At2g30720, Uncharacterized protein At2g30720, Arabidopsis thaliana [AT2G30720]

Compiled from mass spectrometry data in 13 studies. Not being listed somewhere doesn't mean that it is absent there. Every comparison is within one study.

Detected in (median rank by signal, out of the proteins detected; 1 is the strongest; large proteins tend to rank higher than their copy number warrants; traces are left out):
root: no. 2500 of 7600 (3 studies, 1700 to 5200)
leaf: no. 1900 of 4300 (1 study)
leaf epidermis: no. 2100 of 3700 (1 study)
cultured cells: no. 2100 of 3500 (1 study)
seed: no. 3600 of 7800 (1 study)
seedling: no. 3200 of 5200 (2 studies, 2500 to 3900)
whole plant: no. 5400 of 8400 (2 studies, 4400 to 6400)

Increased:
nitrogen starvation vs control with nitrogen, in atg5 knockout, in Arabidopsis thaliana plants: 2.7-fold (n=4)
nitrogen starvation vs control with nitrogen, in atg7 knockout, in Arabidopsis thaliana plants: 3.8-fold (n=4)
nitrogen starvation vs control with nitrogen, in atg8 nine-gene mutant, in Arabidopsis thaliana plants: 3-fold (n=4)

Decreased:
pNHP1 line vs wild type, in leaves of 28-day-old Arabidopsis thaliana plants: 2.4-fold (n=3)
pNHP2 line vs wild type, in leaves of 28-day-old Arabidopsis thaliana plants: 2.1-fold (n=3)
carbon starvation vs control with carbon, in atg8 nine-gene mutant, in Arabidopsis thaliana plants: 3.2-fold (n=4)

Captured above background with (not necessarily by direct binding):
IMTACT affinity-purified vs crude mitochondrial fraction, flower buds, in mitochondria from flower buds of Arabidopsis thaliana expressing the IMTACT construct: 3.4-fold (n=4)